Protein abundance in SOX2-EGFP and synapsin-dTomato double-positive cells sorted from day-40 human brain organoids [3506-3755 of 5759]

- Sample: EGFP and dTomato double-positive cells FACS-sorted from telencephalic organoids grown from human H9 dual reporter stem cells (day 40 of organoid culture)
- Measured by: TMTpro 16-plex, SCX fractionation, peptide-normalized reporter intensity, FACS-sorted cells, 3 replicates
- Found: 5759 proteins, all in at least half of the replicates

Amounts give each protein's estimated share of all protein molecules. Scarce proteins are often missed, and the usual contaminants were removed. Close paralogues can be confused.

3506. MAF1 – Repressor of RNA polymerase III transcription MAF1 homolog [Q9H063] | 50 ppm
3507. UBE2T – Ubiquitin-conjugating enzyme E2 T [Q9NPD8] | 50 ppm
3508. UBE2F – NEDD8-conjugating enzyme UBE2F [Q969M7] | 50 ppm
3509. MKI67 – Proliferation marker protein Ki-67 [P46013] | 50 ppm
3510. TPD52 – Tumor protein D52 [P55327] | 50 ppm
3511. VPS8 – Vacuolar protein sorting-associated protein 8 homolog [Q8N3P4] | 50 ppm
3512. ANGEL2 – Protein angel homolog 2 [Q5VTE6] | 50 ppm
3513. SLC1A3 – Excitatory amino acid transporter 1 [P43003] | 50 ppm
3514. NOC3L – Nucleolar complex protein 3 homolog [Q8WTT2] | 50 ppm
3515. PNPT1 – Polyribonucleotide nucleotidyltransferase 1, mitochondrial [Q8TCS8] | 50 ppm
3516. GOLGB1 – Golgin subfamily B member 1 [Q14789] | 50 ppm
3517. BSDC1 – BSD domain-containing protein 1 [Q9NW68] | 49 ppm
3518. NAA20 – N-alpha-acetyltransferase 20 [P61599] | 49 ppm
3519. RABGEF1 – Rab5 GDP/GTP exchange factor [Q9UJ41] | 49 ppm
3520. DLG4 – Disks large homolog 4 [P78352] | 49 ppm
3521. RNGTT – mRNA-capping enzyme [O60942] | 49 ppm
3522. FKBP7 – Peptidyl-prolyl cis-trans isomerase FKBP7 [Q9Y680] | 49 ppm
3523. RBMX2 – RNA-binding motif protein, X-linked 2 [Q9Y388] | 49 ppm
3524. PNPO – Pyridoxine-5'-phosphate oxidase [Q9NVS9] | 49 ppm
3525. TSEN34 – tRNA-splicing endonuclease subunit Sen34 [Q9BSV6] | 49 ppm
3526. PNO1 – RNA-binding protein PNO1 [Q9NRX1] | 49 ppm
3527. NUDT4 – Diphosphoinositol polyphosphate phosphohydrolase 2 [Q9NZJ9] | 49 ppm
3528. GSPT2 – Eukaryotic peptide chain release factor GTP-binding subunit ERF3B [Q8IYD1] | 49 ppm
3529. ATL2 – Atlastin-2 [Q8NHH9] | 49 ppm
3530. CENPVL3 – Centromere protein V-like protein 3 [A0A0U1RRI6] | 49 ppm
3531. CYP20A1 – Cytochrome P450 20A1 [Q6UW02] | 49 ppm
3532. AP3B1 – AP-3 complex subunit beta-1 [O00203] | 49 ppm
3533. BAG2 – BAG family molecular chaperone regulator 2 [O95816] | 49 ppm
3534. METTL1 – tRNA (guanine-N(7)-)-methyltransferase [Q9UBP6] | 49 ppm
3535. WDR36 – WD repeat-containing protein 36 [Q8NI36] | 49 ppm
3536. SYNJ1 – Synaptojanin-1 [O43426] | 49 ppm
3537. ARFIP2 – Arfaptin-2 [P53365] | 49 ppm
3538. CHD2 – Chromodomain-helicase-DNA-binding protein 2 [O14647] | 49 ppm
3539. UBE4B – Ubiquitin conjugation factor E4 B [O95155] | 49 ppm
3540. TRIO – Triple functional domain protein [O75962] | 49 ppm
3541. EPN2 – Epsin-2 [O95208] | 49 ppm
3542. TRRAP – Transformation/transcription domain-associated protein [Q9Y4A5] | 49 ppm
3543. TSPAN14 – Tetraspanin-14 [Q8NG11] | 49 ppm
3544. DNAJA3 – DnaJ homolog subfamily A member 3, mitochondrial [Q96EY1] | 49 ppm
3545. MAVS – Mitochondrial antiviral-signaling protein [Q7Z434] | 49 ppm
3546. MTIF3 – Translation initiation factor IF-3, mitochondrial [Q9H2K0] | 49 ppm
3547. RNPC3 – RNA-binding region-containing protein 3 [Q96LT9] | 49 ppm
3548. SOX9 – Transcription factor SOX-9 [P48436] | 49 ppm
3549. SELENOF – Selenoprotein F [O60613] | 49 ppm
3550. RALGAPA1 – Ral GTPase-activating protein subunit alpha-1 [Q6GYQ0] | 49 ppm
3551. DBT – Lipoamide acyltransferase component of branched-chain alpha-keto acid dehydrogenase complex, mitochondrial [P11182] | 49 ppm
3552. ING1 – Inhibitor of growth protein 1 [Q9UK53] | 48 ppm
3553. DCP2 – m7GpppN-mRNA hydrolase [Q8IU60] | 48 ppm
3554. MRM3 – rRNA methyltransferase 3, mitochondrial [Q9HC36] | 48 ppm
3555. NUBP2 – Cytosolic Fe-S cluster assembly factor NUBP2 [Q9Y5Y2] | 48 ppm
3556. COMMD2 – COMM domain-containing protein 2 [Q86X83] | 48 ppm
3557. ATP2C1 – Calcium-transporting ATPase type 2C member 1 [P98194] | 48 ppm
3558. NT5C3A – Cytosolic 5'-nucleotidase 3A [Q9H0P0] | 48 ppm
3559. HDAC3 – Histone deacetylase 3 [O15379] | 48 ppm
3560. NSD3 – Histone-lysine N-methyltransferase NSD3 [Q9BZ95] | 48 ppm
3561. TRAF6 – TNF receptor-associated factor 6 [Q9Y4K3] | 48 ppm
3562. HID1 – Protein HID1 [Q8IV36] | 48 ppm
3563. UBE2C – Ubiquitin-conjugating enzyme E2 C [O00762] | 48 ppm
3564. GNL2 – Nucleolar GTP-binding protein 2 [Q13823] | 48 ppm
3565. EP400 – E1A-binding protein p400 [Q96L91] | 48 ppm
3566. PWWP3A – PWWP domain-containing DNA repair factor 3A [Q2TAK8] | 48 ppm
3567. DNAL1 – Dynein axonemal light chain 1 [Q4LDG9] | 48 ppm
3568. AAR2 – Protein AAR2 homolog [Q9Y312] | 48 ppm
3569. C19orf47 – Uncharacterized protein C19orf47 [Q8N9M1] | 48 ppm
3570. P3H1 – Prolyl 3-hydroxylase 1 [Q32P28] | 48 ppm
3571. ATL3 – Atlastin-3 [Q6DD88] | 48 ppm
3572. ZC3H7B – Zinc finger CCCH domain-containing protein 7B [Q9UGR2] | 48 ppm
3573. AP1S2 – AP-1 complex subunit sigma-2 [P56377] | 48 ppm
3574. MOB2 – MOB kinase activator 2 [Q70IA6] | 48 ppm
3575. GPD1 – Glycerol-3-phosphate dehydrogenase [NAD(+)], cytoplasmic [P21695] | 48 ppm
3576. SORBS1 – Sorbin and SH3 domain-containing protein 1 [Q9BX66] | 48 ppm
3577. ATE1 – Arginyl-tRNA--protein transferase 1 [O95260] | 48 ppm
3578. ZNF629 – Zinc finger protein 629 [Q9UEG4] | 48 ppm
3579. HSD17B11 – Estradiol 17-beta-dehydrogenase 11 [Q8NBQ5] | 48 ppm
3580. SFT2D3 – Vesicle transport protein SFT2C [Q587I9] | 48 ppm
3581. GUSB – Beta-glucuronidase [P08236] | 48 ppm
3582. ISCA2 – Iron-sulfur cluster assembly 2 homolog, mitochondrial [Q86U28] | 48 ppm
3583. ARSA – Arylsulfatase A [P15289] | 48 ppm
3584. OCRL – Inositol polyphosphate 5-phosphatase OCRL [Q01968] | 48 ppm
3585. PUS1 – Pseudouridylate synthase 1 homolog [Q9Y606] | 47 ppm
3586. GALC – Galactocerebrosidase [P54803] | 47 ppm
3587. USF1 – Upstream stimulatory factor 1 [P22415] | 47 ppm
3588. STRN – Striatin [O43815] | 47 ppm
3589. HDAC1 – Histone deacetylase 1 [Q13547] | 47 ppm
3590. CTDP1 – RNA polymerase II subunit A C-terminal domain phosphatase [Q9Y5B0] | 47 ppm
3591. PWP2 – Periodic tryptophan protein 2 homolog [Q15269] | 47 ppm
3592. PATL1 – Protein PAT1 homolog 1 [Q86TB9] | 47 ppm
3593. MTR – Methionine synthase [Q99707] | 47 ppm
3594. RBM45 – RNA-binding protein 45 [Q8IUH3] | 47 ppm
3595. NFXL1 – NF-X1-type zinc finger protein NFXL1 [Q6ZNB6] | 47 ppm
3596. DHX57 – Putative ATP-dependent RNA helicase DHX57 [Q6P158] | 47 ppm
3597. RPRD2 – Regulation of nuclear pre-mRNA domain-containing protein 2 [Q5VT52] | 47 ppm
3598. BTAF1 – TATA-binding protein-associated factor 172 [O14981] | 47 ppm
3599. LAMP2 – Lysosome-associated membrane glycoprotein 2 [P13473] | 47 ppm
3600. DLG3 – Disks large homolog 3 [Q92796] | 47 ppm
3601. RAF1 – RAF proto-oncogene serine/threonine-protein kinase [P04049] | 47 ppm
3602. ATF7IP – Activating transcription factor 7-interacting protein 1 [Q6VMQ6] | 47 ppm
3603. NSRP1 – Nuclear speckle splicing regulatory protein 1 [Q9H0G5] | 47 ppm
3604. ZNF608 – Zinc finger protein 608 [Q9ULD9] | 47 ppm
3605. VCPIP1 – Deubiquitinating protein VCPIP1 [Q96JH7] | 47 ppm
3606. PPAN – Suppressor of SWI4 1 homolog [Q9NQ55] | 47 ppm
3607. CIAO2A – Cytosolic iron-sulfur assembly component 2A [Q9H5X1] | 47 ppm
3608. FAM98A – Protein FAM98A [Q8NCA5] | 47 ppm
3609. DARS2 – Aspartate--tRNA ligase, mitochondrial [Q6PI48] | 47 ppm
3610. CLCN7 – H(+)/Cl(-) exchange transporter 7 [P51798] | 47 ppm
3611. AFAP1 – Actin filament-associated protein 1 [Q8N556] | 47 ppm
3612. SEC24D – Protein transport protein Sec24D [O94855] | 47 ppm
3613. BAZ1A – Bromodomain adjacent to zinc finger domain protein 1A [Q9NRL2] | 47 ppm
3614. UBXN2B – UBX domain-containing protein 2B [Q14CS0] | 47 ppm
3615. RRP1 – Ribosomal RNA processing protein 1 homolog A [P56182] | 47 ppm
3616. AGO1 – Protein argonaute-1 [Q9UL18] | 47 ppm
3617. KHDC4 – KH homology domain-containing protein 4 [Q7Z7F0] | 47 ppm
3618. BMS1 – Ribosome biogenesis protein BMS1 homolog [Q14692] | 47 ppm
3619. TBCEL – Tubulin-specific chaperone cofactor E-like protein [Q5QJ74] | 47 ppm
3620. PPIP5K2 – Inositol hexakisphosphate and diphosphoinositol-pentakisphosphate kinase 2 [O43314] | 46 ppm
3621. ABCB7 – Iron-sulfur clusters transporter ABCB7, mitochondrial [O75027] | 46 ppm
3622. R3HCC1 – R3H and coiled-coil domain-containing protein 1 [Q9Y3T6] | 46 ppm
3623. C2orf49 – Ashwin [Q9BVC5] | 46 ppm
3624. CBLL1 – E3 ubiquitin-protein ligase Hakai [Q75N03] | 46 ppm
3625. TRMT1 – tRNA (guanine(26)-N(2))-dimethyltransferase [Q9NXH9] | 46 ppm
3626. PRMT3 – Protein arginine N-methyltransferase 3 [O60678] | 46 ppm
3627. LRRC41 – Leucine-rich repeat-containing protein 41 [Q15345] | 46 ppm
3628. PPM1F – Protein phosphatase 1F [P49593] | 46 ppm
3629. FKBP5 – Peptidyl-prolyl cis-trans isomerase FKBP5 [Q13451] | 46 ppm
3630. NEK9 – Serine/threonine-protein kinase Nek9 [Q8TD19] | 46 ppm
3631. ING5 – Inhibitor of growth protein 5 [Q8WYH8] | 46 ppm
3632. INTS4 – Integrator complex subunit 4 [Q96HW7] | 46 ppm
3633. EZH2 – Histone-lysine N-methyltransferase EZH2 [Q15910] | 46 ppm
3634. PALLD – Palladin [Q8WX93] | 46 ppm
3635. HIRA – Protein HIRA [P54198] | 46 ppm
3636. ASPSCR1 – Tether containing UBX domain for GLUT4 [Q9BZE9] | 46 ppm
3637. CCDC51 – Mitochondrial potassium channel [Q96ER9] | 46 ppm
3638. RINT1 – RAD50-interacting protein 1 [Q6NUQ1] | 46 ppm
3639. TMEM120A – Transmembrane protein 120A [Q9BXJ8] | 46 ppm
3640. GON7 – EKC/KEOPS complex subunit GON7 [Q9BXV9] | 46 ppm
3641. CLVS1 – Clavesin-1 [Q8IUQ0] | 46 ppm
3642. LYSMD1 – LysM and putative peptidoglycan-binding domain-containing protein 1 [Q96S90] | 46 ppm
3643. OPA3 – Optic atrophy 3 protein [Q9H6K4] | 46 ppm
3644. TOM1L2 – TOM1-like protein 2 [Q6ZVM7] | 46 ppm
3645. RPP30 – Ribonuclease P protein subunit p30 [P78346] | 46 ppm
3646. KNOP1 – Lysine-rich nucleolar protein 1 [Q1ED39] | 46 ppm
3647. ZW10 – Centromere/kinetochore protein zw10 homolog [O43264] | 46 ppm
3648. INTS14 – Integrator complex subunit 14 [Q96SY0] | 46 ppm
3649. PNPLA8 – Calcium-independent phospholipase A2-gamma [Q9NP80] | 46 ppm
3650. CLIP1 – CAP-Gly domain-containing linker protein 1 [P30622] | 46 ppm
3651. PACS2 – Phosphofurin acidic cluster sorting protein 2 [Q86VP3] | 46 ppm
3652. SIRT1 – NAD-dependent protein deacetylase sirtuin-1 [Q96EB6] | 46 ppm
3653. SEPHS2 – Selenide, water dikinase 2 [Q99611] | 46 ppm
3654. ARL6IP4 – ADP-ribosylation factor-like protein 6-interacting protein 4 [Q66PJ3] | 46 ppm
3655. SHPK – Sedoheptulokinase [Q9UHJ6] | 46 ppm
3656. NAV1 – Neuron navigator 1 [Q8NEY1] | 46 ppm
3657. SKIC2 – Superkiller complex protein 2 [Q15477] | 45 ppm
3658. TRAPPC12 – Trafficking protein particle complex subunit 12 [Q8WVT3] | 45 ppm
3659. FHL3 – Four and a half LIM domains protein 3 [Q13643] | 45 ppm
3660. ACTR6 – Actin-related protein 6 [Q9GZN1] | 45 ppm
3661. STX4 – Syntaxin-4 [Q12846] | 45 ppm
3662. BOD1L1 – Biorientation of chromosomes in cell division protein 1-like 1 [Q8NFC6] | 45 ppm
3663. RAB4B – Ras-related protein Rab-4B [P61018] | 45 ppm
3664. FGF13 – Fibroblast growth factor 13 [Q92913] | 45 ppm
3665. MOCS3 – Adenylyltransferase and sulfurtransferase MOCS3 [O95396] | 45 ppm
3666. APOOL – MICOS complex subunit MIC27 [Q6UXV4] | 45 ppm
3667. MED15 – Mediator of RNA polymerase II transcription subunit 15 [Q96RN5] | 45 ppm
3668. ZNF574 – Zinc finger protein 574 [Q6ZN55] | 45 ppm
3669. UNC45A – Protein unc-45 homolog A [Q9H3U1] | 45 ppm
3670. SLC16A2 – Monocarboxylate transporter 8 [P36021] | 45 ppm
3671. ABHD14B – Putative protein-lysine deacylase ABHD14B [Q96IU4] | 45 ppm
3672. RMDN3 – Regulator of microtubule dynamics protein 3 [Q96TC7] | 45 ppm
3673. CCDC22 – Coiled-coil domain-containing protein 22 [O60826] | 45 ppm
3674. INTS9 – Integrator complex subunit 9 [Q9NV88] | 45 ppm
3675. SMAD2 – Mothers against decapentaplegic homolog 2 [Q15796] | 45 ppm
3676. JUP – Junction plakoglobin [P14923] | 45 ppm
3677. ZEB1 – Zinc finger E-box-binding homeobox 1 [P37275] | 45 ppm
3678. WDR12 – Ribosome biogenesis protein WDR12 [Q9GZL7] | 45 ppm
3679. ZFYVE19 – Abscission/NoCut checkpoint regulator [Q96K21] | 45 ppm
3680. MRPL21 – Large ribosomal subunit protein bL21m [Q7Z2W9] | 45 ppm
3681. GSDME – Gasdermin-E [O60443] | 45 ppm
3682. L2HGDH – L-2-hydroxyglutarate dehydrogenase, mitochondrial [Q9H9P8] | 45 ppm
3683. MAP4K5 – Mitogen-activated protein kinase kinase kinase kinase 5 [Q9Y4K4] | 45 ppm
3684. EPS15 – Epidermal growth factor receptor substrate 15 [P42566] | 45 ppm
3685. MSL1 – Male-specific lethal 1 homolog [Q68DK7] | 45 ppm
3686. GDE1 – Glycerophosphodiester phosphodiesterase 1 [Q9NZC3] | 45 ppm
3687. FUT8 – Alpha-(1,6)-fucosyltransferase [Q9BYC5] | 45 ppm
3688. IQSEC1 – IQ motif and SEC7 domain-containing protein 1 [Q6DN90] | 45 ppm
3689. KATNAL1 – Katanin p60 ATPase-containing subunit A-like 1 [Q9BW62] | 45 ppm
3690. CDC23 – Cell division cycle protein 23 homolog [Q9UJX2] | 45 ppm
3691. FAH – Fumarylacetoacetase [P16930] | 45 ppm
3692. IGSF3 – Immunoglobulin superfamily member 3 [O75054] | 45 ppm
3693. CAMSAP3 – Calmodulin-regulated spectrin-associated protein 3 [Q9P1Y5] | 45 ppm
3694. AAMP – Angio-associated migratory cell protein [Q13685] | 45 ppm
3695. FKBP15 – FK506-binding protein 15 [Q5T1M5] | 45 ppm
3696. PTPN9 – Tyrosine-protein phosphatase non-receptor type 9 [P43378] | 45 ppm
3697. UTP4 – U3 small nucleolar RNA-associated protein 4 homolog [Q969X6] | 45 ppm
3698. CHKB – Choline/ethanolamine kinase [Q9Y259] | 45 ppm
3699. MACROD2 – ADP-ribose glycohydrolase MACROD2 [A1Z1Q3] | 45 ppm
3700. H6PD – GDH/6PGL endoplasmic bifunctional protein [O95479] | 45 ppm
3701. INPP5K – Inositol polyphosphate 5-phosphatase K [Q9BT40] | 45 ppm
3702. GPT2 – Alanine aminotransferase 2 [Q8TD30] | 45 ppm
3703. PLXNB2 – Plexin-B2 [O15031] | 44 ppm
3704. SUV39H2 – Histone-lysine N-methyltransferase SUV39H2 [Q9H5I1] | 44 ppm
3705. RPF2 – Ribosome production factor 2 homolog [Q9H7B2] | 44 ppm
3706. TIMM8B – Mitochondrial import inner membrane translocase subunit Tim8 B [Q9Y5J9] | 44 ppm
3707. YIPF6 – Protein YIPF6 [Q96EC8] | 44 ppm
3708. FKBP9 – Peptidyl-prolyl cis-trans isomerase FKBP9 [O95302] | 44 ppm
3709. GBE1 – 1,4-alpha-glucan-branching enzyme [Q04446] | 44 ppm
3710. FOXJ2 – Forkhead box protein J2 [Q9P0K8] | 44 ppm
3711. PRIM1 – DNA primase small subunit [P49642] | 44 ppm
3712. WASHC4 – WASH complex subunit 4 [Q2M389] | 44 ppm
3713. INTS13 – Integrator complex subunit 13 [Q9NVM9] | 44 ppm
3714. RPP38 – Ribonuclease P protein subunit p38 [P78345] | 44 ppm
3715. MYD88 – Myeloid differentiation primary response protein MyD88 [Q99836] | 44 ppm
3716. UCK1 – Uridine-cytidine kinase 1 [Q9HA47] | 44 ppm
3717. DOLPP1 – Dolichyldiphosphatase 1 [Q86YN1] | 44 ppm
3718. WNK2 – Serine/threonine-protein kinase WNK2 [Q9Y3S1] | 44 ppm
3719. ABT1 – Activator of basal transcription 1 [Q9ULW3] | 44 ppm
3720. LGALS3BP – Galectin-3-binding protein [Q08380] | 44 ppm
3721. RPUSD2 – Pseudouridylate synthase RPUSD2 [Q8IZ73] | 44 ppm
3722. UTP14A – U3 small nucleolar RNA-associated protein 14 homolog A [Q9BVJ6] | 44 ppm
3723. TUBGCP2 – Gamma-tubulin complex component 2 [Q9BSJ2] | 44 ppm
3724. PBK – Lymphokine-activated killer T-cell-originated protein kinase [Q96KB5] | 44 ppm
3725. WDR37 – WD repeat-containing protein 37 [Q9Y2I8] | 44 ppm
3726. DMTN – Dematin [Q08495] | 44 ppm
3727. RIOX1 – Ribosomal oxygenase 1 [Q9H6W3] | 44 ppm
3728. PPP4R1 – Serine/threonine-protein phosphatase 4 regulatory subunit 1 [Q8TF05] | 44 ppm
3729. MBOAT2 – Membrane-bound glycerophospholipid O-acyltransferase 2 [Q6ZWT7] | 44 ppm
3730. FAR1 – Fatty acyl-CoA reductase 1 [Q8WVX9] | 44 ppm
3731. TBL3 – Transducin beta-like protein 3 [Q12788] | 44 ppm
3732. RYBP – RING1 and YY1-binding protein [Q8N488] | 44 ppm
3733. OSGEPL1 – tRNA N6-adenosine threonylcarbamoyltransferase, mitochondrial [Q9H4B0] | 44 ppm
3734. ALAD – Delta-aminolevulinic acid dehydratase [P13716] | 44 ppm
3735. UNC119 – Protein unc-119 homolog A [Q13432] | 44 ppm
3736. PIK3R2 – Phosphatidylinositol 3-kinase regulatory subunit beta [O00459] | 44 ppm
3737. EMSY – BRCA2-interacting transcriptional repressor EMSY [Q7Z589] | 44 ppm
3738. HSPA14 – Heat shock 70 kDa protein 14 [Q0VDF9] | 44 ppm
3739. SYN3 – Synapsin-3 [O14994] | 44 ppm
3740. GLCCI1 – Glucocorticoid-induced transcript 1 protein [Q86VQ1] | 44 ppm
3741. RP9 – Retinitis pigmentosa 9 protein [Q8TA86] | 44 ppm
3742. ARMC8 – Armadillo repeat-containing protein 8 [Q8IUR7] | 44 ppm
3743. KDM5B – Lysine-specific demethylase 5B [Q9UGL1] | 44 ppm
3744. TRIM25 – E3 ubiquitin/ISG15 ligase TRIM25 [Q14258] | 44 ppm
3745. ORC2 – Origin recognition complex subunit 2 [Q13416] | 43 ppm
3746. FIBP – Acidic fibroblast growth factor intracellular-binding protein [O43427] | 43 ppm
3747. BSCL2 – Seipin [Q96G97] | 43 ppm
3748. FAM20B – Glycosaminoglycan xylosylkinase [O75063] | 43 ppm
3749. SSBP2 – Single-stranded DNA-binding protein 2 [P81877] | 43 ppm
3750. DYRK1A – Dual specificity tyrosine-phosphorylation-regulated kinase 1A [Q13627] | 43 ppm
3751. TMT1A – Thiol S-methyltransferase TMT1A [Q9H8H3] | 43 ppm
3752. RABEPK – Rab9 effector protein with kelch motifs [Q7Z6M1] | 43 ppm
3753. GMIP – GEM-interacting protein [Q9P107] | 43 ppm
3754. DHX29 – ATP-dependent RNA helicase DHX29 [Q7Z478] | 43 ppm
3755. CSTF2T – Cleavage stimulation factor subunit 2 tau variant [Q9H0L4] | 43 ppm